== ESAT-6-like protein EsxB (esxB) in Mycobacterium tuberculosis ==

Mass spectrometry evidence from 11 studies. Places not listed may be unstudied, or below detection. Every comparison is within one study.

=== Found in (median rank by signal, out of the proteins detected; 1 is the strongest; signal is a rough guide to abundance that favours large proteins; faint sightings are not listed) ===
• cultured cells: #100 of 2100 (10 studies, middle half 17 to 470)

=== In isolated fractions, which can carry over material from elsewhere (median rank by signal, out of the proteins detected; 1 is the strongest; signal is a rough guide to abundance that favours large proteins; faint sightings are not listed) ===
• cultured cells, culture medium: #1 of 730 (1 study)

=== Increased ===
• DETA/NO (2 h) vs untreated — Mycobacterium tuberculosis H37Rv cultured in Middlebrook 7H9 broth — 5.4× (n=3)
• corramycin (0.125x MIC, 5 d) vs DMSO — Mycobacterium tuberculosis H37Ra cells grown in 7H9 medium with OADC — 1.6× (n=4)
• acid stress pH 4.5 vs pH 6.5 — cell lysate of Mycobacterium tuberculosis clinical isolate S169 cultures — 1.6× (n=3)
• acid stress pH 4.5 vs pH 6.5 — culture filtrate of Mycobacterium tuberculosis clinical isolate S169 cultures — 1.7× (n=3)